Gallus gallus Uncharacterized protein (UNK)

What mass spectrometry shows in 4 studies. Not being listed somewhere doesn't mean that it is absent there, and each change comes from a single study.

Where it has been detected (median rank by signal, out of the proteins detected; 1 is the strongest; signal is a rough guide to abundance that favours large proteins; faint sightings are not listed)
- DT40 cells  #2200 of 6100 (1 study)
- bursa of Fabricius (Gallus gallus with Reticuloendotheliosis virus)  #2200 of 5600 (1 study)
- brain  #3500 of 6300 (1 study)
- chondrogenic micromass culture  #3600 of 5900 (1 study)

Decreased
- day 15 vs day 1 of chondrogenic culture, in chondrogenic micromass cultures from chicken embryonic limb bud chondroprogenitor cells: quantified only in Day 1 (n=3)